Title: Snrpd1 (Small nuclear ribonucleoprotein Sm D1) in Rattus norvegicus [B2RZB7]

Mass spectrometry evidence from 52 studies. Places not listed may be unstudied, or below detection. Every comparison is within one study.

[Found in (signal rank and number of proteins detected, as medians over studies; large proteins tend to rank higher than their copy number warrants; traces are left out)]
• thymus  rank 180 of 3800 (1 study)
• heart primordium  rank 420 of 7200 (1 study)
• INS-1E cells  rank 660 of 10000 (1 study)
• cultured neuronal cells  rank 540 of 6300 (1 study)
• atrial cardiomyocytes  rank 540 of 4400 (1 study)
• spermatocytes  rank 550 of 4300 (1 study)
• testis  rank 560 of 4400 (2 studies, 440 to 690)
• primitive heart tube  rank 760 of 7100 (1 study)
• glomerulus  rank 720 of 6200 (1 study)
• INS-1 cells  rank 720 of 5000 (1 study)
• NR8383 cells  rank 800 of 6000 (1 study)
• spermatids  rank 670 of 4200 (1 study)
• bone marrow mesenchymal stromal cells  rank 960 of 7300 (1 study)
• ovary  rank 580 of 2400 (1 study)
• astrocytes  rank 740 of 3700 (1 study)
• PC12 cells  rank 790 of 3700 (2 studies, 710 to 870)
• intestinal fluid  rank 310 of 480 (1 study)
• kidney tubules  rank 1100 of 5900 (1 study)
• lung  rank 1300 of 7600 (2 studies, 1200 to 1400)
• Sertoli cells  rank 1100 of 4400 (1 study)
• left atrium  rank 1400 of 5600 (1 study)
• RCS cells  rank 1100 of 3400 (1 study)
• kidney  rank 1500 of 5100 (3 studies, 1100 to 3400)
• right atrium  rank 1600 of 5700 (1 study)
• right ventricle  rank 1700 of 5300 (1 study)
• medial amygdala  rank 1600 of 4500 (1 study)
• left ventricle  rank 1800 of 5400 (1 study)
• biotube graft  rank 1100 of 1600 (1 study)
• cardiomyocytes  rank 1700 of 4000 (1 study)
• skeletal muscle  rank 1600 of 3400 (1 study)
• cortical neurons  rank 1600 of 3300 (2 studies, 890 to 2400)
• primary hepatocytes  rank 1300 of 2200 (1 study)
• brain  rank 1700 of 3300 (3 studies, 900 to 2200)
• submandibular gland  rank 2100 of 4700 (1 study)
• frontal cortex  rank 2200 of 4800 (1 study)
• hippocampus  rank 2200 of 4600 (6 studies, 980 to 4900)
• trigeminal ganglion  rank 2200 of 4800 (1 study)
• liver  rank 2000 of 3700 (5 studies, 1500 to 2400)
• heart  rank 2500 of 4500 (4 studies, 1400 to 3800)
• neocortex  rank 2100 of 3300 (1 study)
• R28 cells  rank 2500 of 4200 (1 study)
• nucleus accumbens  rank 3200 of 5900 (2 studies, 3000 to 3500)
• spinal cord  rank 3500 of 6700 (2 studies, 3300 to 3700)

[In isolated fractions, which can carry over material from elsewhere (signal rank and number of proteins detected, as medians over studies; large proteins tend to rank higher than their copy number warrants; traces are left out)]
• INS-1E cells, nucleus  rank 240 of 9300 (1 study)
• INS-1E cells, cytoplasm  rank 680 of 6800 (1 study)
• INS-1E cells, membranes  rank 830 of 9300 (1 study)
• liver, microsomes  rank 690 of 5400 (1 study)

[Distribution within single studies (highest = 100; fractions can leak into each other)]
• testis 100, lung 47, kidney 41, skeletal muscle 29
• fractions of INS-1E cells: nucleus 100, cytoplasm 24, whole 18, membranes 13

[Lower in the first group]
• membrane-enriched fraction of rat L6 myoblast cell line differentiated into myotubes; 1 day of differentiation vs undifferentiated myoblasts: 1.3x (n=3)
• membrane-enriched fraction of rat L6 myoblast cell line differentiated into myotubes; 3 days of differentiation vs undifferentiated myoblasts: 1.6x (n=3)

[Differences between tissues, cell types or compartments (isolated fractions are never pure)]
• Rattus norvegicus; brain vs liver: 1.6x higher (n=3)
• Rattus norvegicus; C6 glioma cells vs astrocytes: 1.5x higher (n=11)
• Rattus norvegicus INS-1E cells; membrane fraction vs total lysate: 1.6x lower (n=3)
• Rattus norvegicus INS-1E cells; nucleus vs total lysate: 5.2x higher (n=3)
• Rattus norvegicus; testis vs kidney: 2.5x higher (n=4)
• Rattus norvegicus; testis vs liver: 3.5x higher (n=3)